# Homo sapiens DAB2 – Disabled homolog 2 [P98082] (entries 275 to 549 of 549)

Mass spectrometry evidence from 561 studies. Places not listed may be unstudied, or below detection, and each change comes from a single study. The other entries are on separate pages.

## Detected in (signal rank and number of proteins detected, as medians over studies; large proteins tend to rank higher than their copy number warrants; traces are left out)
ovarian carcinoma; #2900 of 4400 (1 study)
medulloblastoma; #3700 of 7200 (1 study)
GAMG cells; #3600 of 7000 (2 studies, 3500 to 3800)
Calu-3 cells (Homo sapiens with Severe acute respiratory syndrome coronavirus 2); #3800 of 7400 (2 studies, 3200 to 4400)
oral squamous cell carcinoma; #3000 of 4600 (1 study)
occipital artery; #2900 of 4200 (1 study)
exocrine pancreas parenchyma; #3400 of 5900 (1 study)
iPSC-derived astrocytes (Homo sapiens with JC polyomavirus); #3900 of 7600 (1 study)
HEK293T cells; #3800 of 7300 (5 studies, 3300 to 5600)
pancreatic neuroendocrine neoplasm; #3700 of 7000 (1 study)
embryonic stem cells; #4400 of 9300 (2 studies, 3500 to 5200)
MEL202 R625G-DEG cells; #4100 of 7900 (1 study)
choroid plexus organoids; #3700 of 6300 (1 study)
tonsil; #3300 of 5000 (1 study)
pancreas; #3700 of 6400 (2 studies, 3500 to 4000)
gastric cancer cell lines; #4100 of 7500 (1 study)
myocardium; #3600 of 6000 (1 study)
right atrium; #3400 of 5300 (1 study)
SW1463 cells; #4400 of 8600 (1 study)
tumor pericytes; #3500 of 5600 (1 study)
A549 cells (Homo sapiens with Simian adenovirus Y25 with Severe acute respiratory syndrome coronavirus 2); #3800 of 6400 (1 study)
testis; #3600 of 5700 (1 study)
cancer cell lines; #3900 of 6600 (1 study)
skull; #3400 of 5100 (1 study)
induced hepatocytes; #3700 of 5900 (1 study)
Huh7 cells (Homo sapiens with MERS coronavirus); #4000 of 6900 (1 study)
Jurkat cells; #4400 of 8300 (2 studies, 3900 to 5000)
cultured cancer cells; #4500 of 8300 (1 study)
HCT116 cells; #4700 of 9000 (3 studies, 4400 to 6700)
H460 cells; #4000 of 6500 (1 study)
KURAMOCHI cells; #3600 of 5100 (1 study)
iPSC-derived cardiomyocytes; #4100 of 6500 (3 studies, 3000 to 6700)
HEL cells; #3800 of 5500 (1 study)
vertebra; #3800 of 5700 (1 study)
pelvis; #3800 of 5400 (1 study)
granulosa cells; #3900 of 5700 (1 study)
colorectal adenoma; #4000 of 6300 (2 studies, 3300 to 4800)
BLM cells; #4500 of 7700 (1 study)
293T cells; #4500 of 7600 (1 study)
293T cells (Homo sapiens with Severe acute respiratory syndrome coronavirus 2); #4600 of 7600 (1 study)
NALM-6 cells; #4700 of 8100 (1 study)
Flp-In T-REx 293 cells; #4800 of 8300 (1 study)
HEK293 Flp-In cells; #4900 of 8400 (1 study)
cerebral organoids; #4200 of 6100 (1 study)
TEX cells; #4400 of 6800 (1 study)
A549 cells (Homo sapiens with Influenza A virus); #5000 of 8800 (2 studies, 4900 to 5200)
intestinal organoid monolayers (Homo sapiens with microbial community); #4300 of 6300 (1 study)
CD34+ hematopoietic stem/progenitor cells; #4600 of 7000 (1 study)
SK-MEL-2 cells; #4900 of 8000 (1 study)
patient-derived tumoroids; #4500 of 6600 (1 study)
colon organoids; #4800 of 7400 (1 study)
U937 cells; #5000 of 7300 (1 study)
MD55A3 cells; #5200 of 7700 (1 study)
HEK293 cells; #5600 of 8900 (7 studies, 1300 to 6000)
mobilized peripheral blood CD34+ cells; #5600 of 8300 (1 study)
NCI-H2030 cells; #5500 of 7900 (1 study)
HAP1 cells; #5900 of 9000 (2 studies, 5600 to 6200)
T-REx-293 cells; #6200 of 8900 (1 study)
D283 Med cells; #6600 of 9600 (1 study)

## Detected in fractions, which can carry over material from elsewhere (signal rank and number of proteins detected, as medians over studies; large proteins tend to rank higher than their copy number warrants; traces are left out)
JEG-3 cells, extracellular vesicles; #270 of 1600 (1 study)
fibroblasts, organelles; #630 of 6700 (1 study)
kidney tubulointerstitium, extracellular matrix-enriched fraction; #320 of 1500 (1 study)
fibroblasts, cytosol (Homo sapiens with Murine respirovirus); #650 of 5900 (1 study)
fibroblasts, cytosol; #700 of 6100 (1 study)
BJ fibroblasts, protein aggregates; #350 of 1500 (1 study)
cancer-associated myofibroblasts, culture medium; #300 of 1000 (1 study)
fibroblasts, organelles (Homo sapiens with Murine respirovirus); #840 of 6700 (1 study)
engineered vascular tissue, ECM-enriched extract (guanidine); #1000 of 7800 (1 study)
fibroblasts, mitochondria; #560 of 2300 (1 study)
aorta, heparin cation exchange peak; #540 of 1900 (1 study)
fibroblasts, nucleus; #1100 of 6600 (1 study)
amniotic fluid, extracellular vesicles; #790 of 3400 (1 study)
fibroblasts, mitochondria-enriched membranes; #820 of 3100 (1 study)
foreskin fibroblasts, cytoplasm; #1100 of 5900 (1 study)
fibroblasts, nucleus (Homo sapiens with Murine respirovirus); #1300 of 6600 (1 study)
engineered vascular tissue, soluble extract; #1500 of 8100 (1 study)
IMR-90 cells, soluble fraction; #1700 of 7100 (1 study)
A549 cells, early endosomes (Homo sapiens with Influenza A virus); #2000 of 7400 (1 study)

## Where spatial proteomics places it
plasma membrane (UniProt gives cytoplasm and cytoplasmic vesicle); MRC-5 cells, HFFF2 cells, fibroblasts, HEK293 cells, THP-1 cells

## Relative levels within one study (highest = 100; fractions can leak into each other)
pleura cancer cell lines 100, biliary tract cancer cell lines 68, kidney cancer cell lines 67, central nervous system cancer cell lines 55, down to autonomic ganglia cancer cell lines 6
hCMEC/D3 cells plasma membrane 100, HBMEC/ciB cells plasma membrane 72, hCMEC/D3 cells crude membranes 50, HBMEC/ciB cells crude membranes 45
BT-549 cells 100, HCC1187 cells 22, SK-BR-3 cells 21, HCC70 cells 20, down to LCC2 cells 10
HCC1419 cells 100, HCC1143 cells 41, MDA-MB-157 cells 40, BT-20 cells 23, down to MCF7 cells 10
BT-549 cells 100, HCC1599 cells 25, MDA-MB-231 cells 24, MDA-MB-453 cells 17, down to HCC2157 cells 12
hepatic stellate cells 100, liver sinusoidal endothelial cells 25, Kupffer cells 23
foreskin fibroblasts 100, induced pluripotent stem cells 14, embryoid bodies 12
foreskin fibroblasts 100, embryoid bodies 21, embryonic stem cells 16
foreskin fibroblasts 100, embryoid bodies 42, embryonic stem cells 18
G-361 cells 100, SK-MEL-3 cells 51, RPMI-7951 cells 35, SK-MEL-1 cells 31, down to A375 cells 20
KARPAS-45 cells 100, COG-LL-394h cells 92, COG-LL-317 cells 88, RPMI-8402 cells 82, down to DND-41 cells 6
foreskin fibroblasts 100
HUVEC 100, iPSC-derived endothelial cells 35, induced pluripotent stem cells 1
stromal vascular fraction 100, white adipose tissue 50, adipocytes 20
RPE1 cells 100, U2OS cells 39, HCT116 cells 6, HEK293T cells 4
SNU-182 cells 100, HuH-6 cells 86, PH5CH hepatocytes 62, SNU-387 cells 47, down to PLC/PRF/5 cells 2
LPS141 cells 100, SK-MEL-147 cells 25, Jurkat cells 19, K562 cells 16, down to MCF7 cells 6
SNU-182 cells 100, Huh-6 cells 86, PH5CH cells 62, PH5CH-LTm cells 54, down to PLC/PRF/5 cells 2

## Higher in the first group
6 Gy irradiation (48 h) vs untreated, in PBRM1 knockout cells — human 1BR3-hTERT immortalized fibroblasts — 1.5-fold (n=2)
Y-39983 ROCK inhibitor (1 µM, 48 h) vs vehicle control — human ARPE-19 retinal pigment epithelial cells — 1.8-fold (n=3)
osteogenic induction for 14 days vs growth medium (day 0), mock control cells — human ASC/TERT1 adipose-derived mesenchymal stem cells carrying an empty vector — 1.8-fold (n=3)
50 µM morphine (24 h) vs untreated — extracellular vesicles released by primary human brain microvascular endothelial cells grown in culture — 1.6-fold (n=3)
BT-549 triple-negative breast cancer cells vs non-tumorigenic MCF-10A cells — human BT-549 breast cancer cells vs human MCF-10A breast epithelial cells — 10-fold (n=9)
hESC-macrophage engraftment vs no macrophages, day 3 — engineered cardiac microtissues from human embryonic stem cell-derived cardiomyocytes and fibroblasts — 2.7-fold (n=7)
STM METTL3 inhibitor vs DMSO — cultured human cells — 1.3-fold (n=4)
embryoid body differentiation vs undifferentiated stem cells — embryoid bodies differentiated from human HS980 embryonic stem cells vs human HS980 embryonic stem cells — 2.3-fold (n=3)
TM9SF2 knockdown vs non-targeting shRNA control — human H460 lung cancer cells — 2-fold (n=3)
gefitinib-resistant HCC827/GR vs parental HCC827 — human HCC827 lung adenocarcinoma cells — quantified only in GR resistant (n=3)
COX6B1 knockout vs wild type — human HEK293 cells — 1.6-fold (n=3)
ATP5F1B knockout vs wild type — human HEK293 cells — 1.6-fold (n=3)
SDHA knockout vs control — human HEK293 cells — 2.1-fold (n=3)
ionizing radiation-induced senescence vs proliferating cells — human hTERT RPE-1 retinal pigment epithelial cells — 3-fold (n=4)
10 mM FAC vs untreated — human Huh7 hepatoma cells — 1.7-fold (n=4)
10 mM FAC with copper vs untreated — human Huh7 hepatoma cells — 1.5-fold (n=4)
Inflachromene (5 days) vs untreated — proliferative early-passage human IMR90 lung fibroblasts — 1.8-fold (n=3)
DMAG-17 (3 days) vs untreated — proliferative early-passage human IMR90 lung fibroblasts — 1.9-fold (n=3)
induced hepatocytes vs iPSCs, both control — induced hepatocytes differentiated from human iPSCs in culture vs human induced pluripotent stem cells — quantified only in iHep control (n=5)
day 1 vs day 0 of neuronal differentiation — H9 human embryonic stem cells differentiating into induced neurons by NGN2 induction — 2.4-fold (n=2)
day 2 vs day 0 of neuronal differentiation — H9 human embryonic stem cells differentiating into induced neurons by NGN2 induction — 2-fold (n=2)
aneurysm tissue without thrombus vs control aorta — infrarenal abdominal aorta tissue from human adults — 2.7-fold (n=5)
iPSC-derived endothelial cells (day 21) vs undifferentiated iPSCs — human iPSC-derived endothelial cells vs human induced pluripotent stem cells — 32-fold (n=3)
day 17 of differentiation vs day 0 — human induced pluripotent stem cells differentiated into keratinocytes in culture — 9-fold (n=5)
day 7 of differentiation vs day 0 iPSCs — human Ff-I01 iPSCs differentiated into hepatocyte-like cells in 2D culture — 1.7-fold (n=3)
day 9 of differentiation vs day 0 iPSCs — human Ff-I01 iPSCs differentiated into hepatocyte-like cells in 2D culture — 3.4-fold (n=3)
day 11 of differentiation vs day 0 iPSCs — human Ff-I01 iPSCs differentiated into hepatocyte-like cells in 2D culture — 7.6-fold (n=3)
day 13 of differentiation vs day 0 iPSCs — human Ff-I01 iPSCs differentiated into hepatocyte-like cells in 2D culture — 10-fold (n=3); this study has 2 more such comparisons
PMA vs untreated, in SNORD91A-inactivated cells — human K562 cells with SNORD91A gene inactivated — 1.5-fold (n=4)
lymphocyte-rich hepatocellular carcinoma vs adjacent normal tissue — formalin-fixed paraffin-embedded liver tissue from patients with hepatocellular carcinoma — 1.6-fold (n=13)
A-83-01 vs no inhibitor, both with TGFb — human LX2 hepatic stellate cells — 1.7-fold (n=3)
25% cell-free amniotic fluid vs none, both with TGFb — human LX2 hepatic stellate cells — 1.5-fold (n=3)
cisplatin-resistant vs cisplatin-sensitive — human MDA-MB-231 triple-negative breast cancer cells — 1.7-fold (n=3)
palbociclib (7 days) vs DMSO, in serum-containing medium — human MDA-MB-231 breast cancer cells — 2.3-fold (n=2)
palbociclib (7 days) vs DMSO, serum-free medium for the last 24 h — human MDA-MB-231 breast cancer cells — 2.2-fold (n=3)
doxycycline-induced EWSR1-FLI1 knockdown vs untreated — human MHH-ES-1 Ewing sarcoma cells with doxycycline-inducible EWSR1-FLI1 shRNA — 1.8-fold (n=3)
YKL-06-102 (24 h) vs DMSO — human MM.1S multiple myeloma cells — 1.6-fold (n=2)
M2a (M-CSF, then IL-4 and IL-13) vs M1 (GM-CSF, then LPS and IFN-γ) — primary human monocyte-derived macrophages differentiated in vitro from blood CD14+ monocytes — 5.1-fold (n=4)
M2c (M-CSF, then IL-10) vs M1 (GM-CSF, then LPS and IFN-γ) — primary human monocyte-derived macrophages differentiated in vitro from blood CD14+ monocytes — 6.5-fold (n=4)
CAF-induced MDSC vs immature dendritic cells — monocyte-derived myeloid cells from healthy human blood donors — 1.9-fold (n=3)
day 10 vs day 1 of differentiation, without IGF1 — primary human myotubes differentiated in culture from skeletal muscle myoblasts in serum-free medium — 1.7-fold (n=4)
PC3 prostate cancer cells vs benign RWPE-1 cells, both in MEM — human PC3 prostate cancer cells vs human RWPE-1 benign prostate epithelial cells — 3.3-fold (n=3)
late-stage vs early-stage model — bioprinted 3D vascularized placenta barrier tissue models made from primary human trophoblasts and stroma cells — 3.6-fold (n=3)
12 h after enzymatic dissociation vs undissociated monolayer — human induced pluripotent stem cell-derived retinal pigment epithelium monolayers — 1.8-fold (n=3)
48 h after enzymatic dissociation vs undissociated monolayer — human induced pluripotent stem cell-derived retinal pigment epithelium monolayers — 1.9-fold (n=3)
palbociclib 6 days vs 2 days — human RPE1 cells arrested in G1 with palbociclib — 1.4-fold (n=3)
palbociclib alone (enlarged) vs palbociclib plus Torin1 for 6 days — human RPE1 cells arrested in G1 with palbociclib — 3.6-fold (n=3)
enlarged cells vs contact-inhibited cells, both in palbociclib for 6 days — human RPE1 cells arrested in G1 with palbociclib — 2.6-fold (n=3)
differentiation for 10 days vs undifferentiated, wild type — human SH-SY5Y neuroblastoma cells — 2-fold (n=3)
SW620 vs SW480 cells — human SW620 colorectal adenocarcinoma cells vs human SW480 colorectal adenocarcinoma cells — 1.5-fold (n=3)
PMA-differentiated M0 macrophages vs undifferentiated THP-1 monocytes — PMA-differentiated human THP-1 macrophages vs human THP-1 cells — 4.6-fold (n=3)
CPSF6 knockdown vs non-silencing control, both at 39 °C — human U-2 OS osteosarcoma cells — 1.6-fold (n=4)
oscillatory shear stress vs static — human umbilical vein endothelial cells (HUVEC) cultured under flow or static conditions — 1.6-fold (n=4)
TBXT-inhibiting DARPin D4 vs control DARPin E3_5, both with non-targeting sgRNA — human UM-Chor1 chordoma cells expressing Cas9 — 3.2-fold (n=3)
TBXT-inhibiting DARPin D4 vs control DARPin E3_5, both with IGFBP3 knockout — human UM-Chor1 chordoma cells expressing Cas9 — 2.4-fold (n=3)

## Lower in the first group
dBET6-resistant vs parental — human A1847 ovarian cancer cells — 2.4-fold (n=4)
thalidomide-degrader-resistant vs parental — human A1847 ovarian cancer cells — 2.8-fold (n=4)
riboflavin-deficient vs 1 µM riboflavin medium, 144 h — human A375 melanoma cells — 1.6-fold (n=5)
term vs second trimester gestation — extracellular vesicles isolated from human amniotic fluid — 7.5-fold (n=6)
7 days storage vs immediate processing, citrate tube — large extracellular vesicles isolated from blood plasma of healthy adults — 14-fold (n=3)
adipogenic differentiation (14 days) vs undifferentiated — human bone marrow-derived mesenchymal stromal cells expanded in culture — 9.2-fold (n=5)
triple-negative breast tumor vs matched adjacent non-tumor tissue — surgically resected breast tissue from patients with triple-negative breast cancer — 1.5-fold (n=9)
STBD1 siRNA knockdown vs control siRNA — human clear cell renal cell carcinoma (ccRCC) cell line cells — 1.6-fold (n=3)
Torin plus ATR inhibitor vs Torin alone — cultured human cells (FamC set) — 1.4-fold (n=4)
rosiglitazone vs solvent control — adipocytes differentiated in culture from stromal vascular fraction cells of human subcutaneous adipose tissue — 2.6-fold (n=7)
neoplastic parenchyma vs histologically healthy acinar parenchyma — microdissected parenchymal regions of pancreas from pancreatic ductal adenocarcinoma patients — 4.1-fold (n=9)
hypoxia (1% O2, 1 week) vs normoxia (21% O2) — human HEK293 wild-type cells — 2-fold (n=3)
doxycycline-induced SPG7 E409Q vs uninduced (DMSO) — human HEK cells with inducible His-tagged SPG7 — 1.5-fold (n=5)
miR-34a vs negative control siRNA — human HEK293T cells — 1.3-fold (n=5)
abasic-modified miR-34a vs negative control siRNA — human HEK293T cells — 1.3-fold (n=5)
HNF4A DNA-binding domain deletion vs wild type, at day 9 — hepatic progenitor cells (day 9 of differentiation) derived from human embryonic stem cells — quantified only in Day 9 WT (n=4)
HNF4A DNA-binding domain deletion vs wild type, at day 16 — immature hepatocytes (day 16 of differentiation) derived from human embryonic stem cells — quantified only in Day 16 WT (n=4)
HCMV infection (48 h) vs mock, in wild-type cells — human HFF-1 foreskin fibroblasts — 2.2-fold (n=4)
HCMV infection (72 h) vs mock, in wild-type cells — human HFF-1 foreskin fibroblasts — 2.6-fold (n=4)
HCMV infection (48 h) vs mock, in ZAP knockout cells — human HFF-1 foreskin fibroblasts — 2.9-fold (n=4)
HCMV infection (72 h) vs mock, in ZAP knockout cells — human HFF-1 foreskin fibroblasts — 2.5-fold (n=4)
MVA infection with cytosine arabinoside (18 h) vs mock-infected — human HFFF-TERT telomerase-immortalised foreskin fibroblasts — 1.4-fold (n=2)
PHD2 and GSTP1 double knockout vs control — human HT29 colorectal cancer cells — 1.7-fold (n=3)
MERS-CoV infection (24 h) vs mock — human Huh7 hepatoma cells — 1.4-fold (n=3)
10 µM DUBTAC A1 (48 h) vs DMSO — human Huh7 cells — 2.1-fold (n=3)
day 6 vs day 0 of neuronal differentiation — H9 human embryonic stem cells differentiating into induced neurons by NGN2 induction — 1.4-fold (n=2)
day 10 vs day 0 of neuronal differentiation — H9 human embryonic stem cells differentiating into induced neurons by NGN2 induction — 1.9-fold (n=2)
day 12 vs day 0 of neuronal differentiation — H9 human embryonic stem cells differentiating into induced neurons by NGN2 induction — 2.8-fold (n=2)
day 7 of neuronal induction vs undifferentiated iPSCs — human iPSC-derived cells carrying doxycycline-inducible NGN2, cultured feeder-free — quantified only in iPSC (n=3)
day 14 of neuronal induction vs undifferentiated iPSCs — human iPSC-derived cells carrying doxycycline-inducible NGN2, cultured feeder-free — quantified only in iPSC (n=3)
iPSC 201B7 vs parental dermal fibroblasts — human induced pluripotent stem cells 201B7 vs human dermal fibroblasts HDF1388 in culture — 48-fold (n=3)
JC polyomavirus infection (day 28) vs mock infection — small extracellular vesicles from the supernatant of human iPSC-derived astrocytes — 1.7-fold (n=4)
passage 0 vs day 17 of differentiation — human induced pluripotent stem cells differentiated into keratinocytes in culture — 3.8-fold (n=5)
IFNγ plus LPS (48 h) vs untreated — macrophages differentiated from human induced pluripotent stem cells — 3-fold (n=3)
IFNγ plus LPS vs IL-4 (48 h) — macrophages differentiated from human induced pluripotent stem cells — 3.9-fold (n=3)
erdafitinib-resistant vs parental — human JMSU1 bladder cancer cells — 3.7-fold (n=3)
chronic BRAF-inhibitor resistant vs parental, both DMSO-treated — human K029A melanoma cells — 2.5-fold (n=3)
chromophobe renal cell carcinoma tumour vs adjacent healthy kidney tissue — adjacent non-tumour kidney tissue from patients with chromophobe renal cell carcinoma — 28-fold (n=10)
hypoxia (1% O2, 48 h) vs normoxia at day 20 — iPSC-derived kidney organoids at day 20 of differentiation — 1.6-fold (n=4)
differentiation day 1 (24 h) vs proliferating myoblasts (day -1) — immortalized human KM155C25 skeletal muscle satellite cells — 1.4-fold (n=3)
hepatocellular carcinoma vs intrahepatic cholangiocarcinoma on normal liver — fresh-frozen tumour tissue from patients with liver or bile duct cancers — 4.7-fold (n=6)
large cell neuroendocrine carcinoma vs adenocarcinoma — early-stage non-small cell lung cancer tumours — 1.3-fold (n=10)
TGFb vs serum-free medium alone — human LX2 hepatic stellate cells — 1.6-fold (n=3)
TR-57 (150 nM, 48 h) vs DMSO vehicle — human MDA-MB-231 triple-negative breast cancer cells — 2.5-fold (n=11)
doxycycline-induced CTTN knockdown vs uninduced — Mel-167 circulating melanoma tumor cell line with doxycycline-inducible CTTN shRNA — 1.5-fold (n=3)
M1 polarization (LPS + IFN-gamma) vs M2 polarization (IL-4 + IL-13) — in vitro polarized macrophages derived from blood monocytes of healthy donors — 2.6-fold (n=3)
rosiglitazone vs DMSO (4 days) — in vitro differentiated human SGBS adipocytes — 1.9-fold (n=4)
10 µM TBBPS vs DMSO (4 days) — in vitro differentiated human SGBS adipocytes — 1.9-fold (n=4)
10 µM TCBPS vs DMSO (4 days) — in vitro differentiated human SGBS adipocytes — 1.6-fold (n=4)
rosiglitazone vs DMSO (8 days) — in vitro differentiated human SGBS adipocytes — 1.9-fold (n=3); this study has 2 more such comparisons
2 days after wounding vs 1 day after wounding — full-thickness skin biopsies from leg wounds of healthy older adults — 1.3-fold (n=14)
leiomyosarcoma vs undifferentiated pleomorphic sarcoma — formalin-fixed paraffin-embedded soft tissue sarcoma tumours from patients — 2.1-fold (n=10)
synovial sarcoma vs undifferentiated pleomorphic sarcoma — formalin-fixed paraffin-embedded soft tissue sarcoma tumours from patients — 2.4-fold (n=8)
periprosthetic joint infection vs non-infectious arthroplasty failure — sonicate fluid from arthroplasty components removed at revision surgery from people — 1.9-fold (n=24)
MZ1-resistant vs parental — human SUM159 breast cancer cells — 2.6-fold (n=4)
hypoxia vs normoxia, both at pH 6.4 — human SW1222 colorectal cancer cells — 1.7-fold (n=3)
BAP1 overexpression vs control, after syncytiotrophoblast differentiation — syncytiotrophoblasts differentiated in culture from human trophoblast stem cells — 2.4-fold (n=3)
BAP1 overexpression vs control — trophoblast organoids derived from human trophoblast stem cells — 1.7-fold (n=3)
DON vs untreated — human U1 promonocytic cells latently infected with HIV-1 — 1.4-fold (n=3)
DON plus prostratin vs untreated — human U1 promonocytic cells latently infected with HIV-1 — 1.5-fold (n=3)
10 µM ALGERNON (72 h) vs untreated — human U251 glioblastoma cells — 1.6-fold (n=3)
DON vs untreated — human U937 promonocytic cells — 1.5-fold (n=3)
DON plus prostratin vs untreated — human U937 promonocytic cells — 1.5-fold (n=3)
reconditioning with whole blood vs decellularized — tissue-engineered human veins — 1.4-fold (n=15)

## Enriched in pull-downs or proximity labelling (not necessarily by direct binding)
6psHA pull-down vs biotin alone — pull-downs with NeutrAvidin beads from lysates of human bone marrow stromal cells — 2.4-fold (n=5)
45S rRNA FISH+ labeling vs control — streptavidin pull-downs of biotinylated proteins from fixed human cultured cells — 2.8-fold (n=3)
P44L HA-N-MYC pull-down vs control pull-down — anti-HA pull-downs from human HEK293 cells — quantified only in P44L N-MYC (n=2)
anti-AAK1 IP from wild-type vs AAK1 knockout cells — anti-AAK1 immunoprecipitates from human hTERT RPE1 cells — 6.9-fold (n=4)
BirA-YAP pull-down vs BirA empty — streptavidin BioID pull-downs from human LX-2 hepatic stellate cells — 4-fold (n=3)
BirA-TAZ pull-down vs BirA empty — streptavidin BioID pull-downs from human LX-2 hepatic stellate cells — 4.4-fold (n=3)
anti-BOLL pull-down vs IgG control pull-down — immunoprecipitates from oocyte-like cells differentiated from human H9 embryonic stem cells with BMP4 and BOLL overexpression — 7.4-fold (n=2)
Flag-VHL pull-down vs control pull-down — anti-FLAG pull-downs from human RCC4 cells — 5.1-fold (n=3)
MX2-TurboID fusion vs TurboID released from MX2 (T2A control), no interferon — streptavidin pull-downs of biotinylated proteins from human U87-MG cells expressing doxycycline-induced MX2 constructs with TurboID — 2.2-fold (n=4)
MX2-TurboID fusion vs TurboID released from MX2 (T2A control), both infected with HSV-1 — streptavidin pull-downs of biotinylated proteins from human U87-MG cells expressing doxycycline-induced MX2 constructs with TurboID — 2.3-fold (n=4)
FRS2-APEX2 pull-down vs FRS2-mNeonGreen no-APEX control, in serum-free medium — streptavidin pull-downs of biotin-phenol-labeled proteins from human UW228 medulloblastoma cells expressing FRS2 fusions — 2.1-fold (n=3)

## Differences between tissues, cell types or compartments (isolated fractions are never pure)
embryonal carcinoma cells vs foreskin fibroblasts — Homo sapiens — quantified only in Fibroblasts (n=3)
late vs early endosomes, infected without amphotericin B — Homo sapiens A549 cells — 1.9-fold lower (n=3)
primary adipocytes vs stromal vascular fraction — Homo sapiens — 5.1-fold lower (n=7)
heparin cation exchange peak vs protein extract — guanidine-HCl extracts of thoracic aortic aneurysm tissue from patients — 57-fold higher (n=4)
CAF secretome vs colorectal cancer cell secretome — Homo sapiens culture medium — 1.8-fold higher (n=9)
cancer-associated fibroblasts vs cancer cell lines — Homo sapiens — 10-fold higher (n=3)
embryonic stem cells vs foreskin fibroblasts — Homo sapiens — quantified only in Fibroblasts (n=3)
fibroblasts vs embryonic stem cells — Homo sapiens — 6.8-fold higher (n=3)
fibroblasts vs iPSCs — Homo sapiens — 7-fold higher (n=3)
foreskin fibroblasts vs H9 embryonic stem cells — Homo sapiens — 6.2-fold higher (n=3)
foreskin fibroblasts vs HS980 embryonic stem cells — Homo sapiens — 5.6-fold higher (n=3)
plasma membrane vs crude membrane in HBMEC/ciB cells — Homo sapiens HBMEC/ciB cells — 1.6-fold higher (n=3)
plasma membrane vs crude membrane in hCMEC/D3 cells — Homo sapiens hCMEC/D3 cells — 1.9-fold higher (n=3)
immortalized HCMEC/D3 cells vs primary HBMVEC — Homo sapiens — 4.2-fold lower (n=3)
hepatic stellate cells vs hepatocytes — Homo sapiens — quantified only in Stellate cells (n=3)
HepG2 cells vs PH5CH hepatocytes — Homo sapiens — 4.8-fold lower (n=3)
HLE cells vs PH5CH hepatocytes — Homo sapiens — 2.5-fold lower (n=3)
HUVECs vs iPSCs — Homo sapiens — 87-fold higher (n=3)
left atrium vs left ventricle — human heart tissue biopsies from patients undergoing mitral valve surgery — 2.5-fold higher (n=3)
stroma vs tumor epithelium — Homo sapiens — 2.7-fold higher (n=15)
whole adipose tissue vs stromal vascular fraction — Homo sapiens — 2-fold lower (n=7)

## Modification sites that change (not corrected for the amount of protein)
S227 phosphorylation (P98082): 10% serum (10 min) vs untreated — human cardiac myocytes (HCM) in culture — 3.6-fold higher (n=4)
S227 phosphorylation (P98082): 10% serum (10 min) vs untreated — human DLD-1 cells — 5.7-fold higher (n=4)
S326 phosphorylation (P98082): CRP-XL (10 µg/ml, 5 min) vs resting — washed blood platelets from healthy adult volunteers — 1.7-fold higher (n=5)
S332 phosphorylation (P98082): CRP-XL (10 µg/ml, 5 min) vs resting — washed blood platelets from healthy adult volunteers — 2.3-fold higher (n=5)
S394 phosphorylation (P98082): 10% serum (10 min) vs untreated — human cardiac myocytes (HCM) in culture — 3.6-fold lower (n=4)
S394 phosphorylation (P98082): 10% serum (10 min) vs untreated — human ML-1 cells — 67-fold lower (n=4)
S394 phosphorylation (P98082): 2 µM rosiglitazone vs solvent control — differentiated human SGBS adipocytes at day 12 — 3.3-fold lower (n=4)
S394 phosphorylation (P98082): differentiated adipocytes (solvent) vs preadipocytes — differentiated human SGBS adipocytes at day 12 vs human SGBS preadipocytes — 2.5-fold lower (n=4)
S401 phosphorylation (P98082): RICTOR shRNA vs scrambled shRNA, both not irradiated — human ACHN kidney cancer cells with RICTOR shRNA vs human ACHN kidney cancer cells with scrambled shRNA — 2.8-fold lower (n=4)
S401 phosphorylation (P98082): RICTOR shRNA vs scrambled shRNA, both after ionizing irradiation — human ACHN kidney cancer cells with RICTOR shRNA vs human ACHN kidney cancer cells with scrambled shRNA — 3.3-fold lower (n=4)
S401 phosphorylation (P98082): calcium ionophore-derived EVs (30 min) vs PBS — human HMEC-1 microvascular endothelial cells — 1.5-fold higher (n=3)
S401 phosphorylation (P98082): differentiated adipocytes (solvent) vs preadipocytes — differentiated human SGBS adipocytes at day 12 vs human SGBS preadipocytes — 18-fold lower (n=4)
S401 phosphorylation (P98082): 8 days vs 0 min of differentiation — human pluripotent stem cells differentiating into cerebral organoids — 1.4-fold higher (n=4)
S407 phosphorylation (P98082): 10% serum (10 min) vs untreated — human cardiac myocytes (HCM) in culture — 27-fold lower (n=4)
S436 phosphorylation (P98082): 10% serum (10 min) vs untreated — human cardiac myocytes (HCM) in culture — 4.8-fold lower (n=4)
S456 phosphorylation (P98082): 2 µM rosiglitazone vs solvent control — differentiated human SGBS adipocytes at day 12 — quantified only in solvent (n=4)
S467 phosphorylation (P98082): 2 µM rosiglitazone vs solvent control — differentiated human SGBS adipocytes at day 12 — 1.8-fold lower (n=4)
S467 phosphorylation (P98082): differentiated adipocytes (solvent) vs preadipocytes — differentiated human SGBS adipocytes at day 12 vs human SGBS preadipocytes — 1.8-fold lower (n=4)
S471 and/or T473 phosphorylation (P98082): 2 µM rosiglitazone vs solvent control — differentiated human SGBS adipocytes at day 12 — 2-fold lower (n=4)
S471 and/or T473 phosphorylation (P98082): differentiated adipocytes (solvent) vs preadipocytes — differentiated human SGBS adipocytes at day 12 vs human SGBS preadipocytes — 2.4-fold lower (n=4)
S723 phosphorylation (P98082): USP7 inhibitor (2 h) vs untreated — human retinal pigment epithelial cells — 1.6-fold higher (n=3)
S723 phosphorylation (P98082): USP7 inhibitor (4 h) vs untreated — human retinal pigment epithelial cells — 1.7-fold higher (n=2)
S723 phosphorylation (P98082): okadaic acid vs untreated — human retinal pigment epithelial cells — 7-fold higher (n=3)
S723 phosphorylation (P98082): DYRK1B-SFB overexpression (doxycycline, 36 h) vs DYRK1B control line — human RPE1 epithelial cells — 1.6-fold higher (n=2)
S723 phosphorylation (P98082): differentiated adipocytes (solvent) vs preadipocytes — differentiated human SGBS adipocytes at day 12 vs human SGBS preadipocytes — quantified only in preadipocytes (n=4)
T221 phosphorylation (P98082): CRP-XL (10 µg/ml, 5 min) vs resting — washed blood platelets from healthy adult volunteers — 2.2-fold higher (n=5)
T229 phosphorylation (P98082): differentiated adipocytes (solvent) vs preadipocytes — differentiated human SGBS adipocytes at day 12 vs human SGBS preadipocytes — quantified only in preadipocytes (n=4)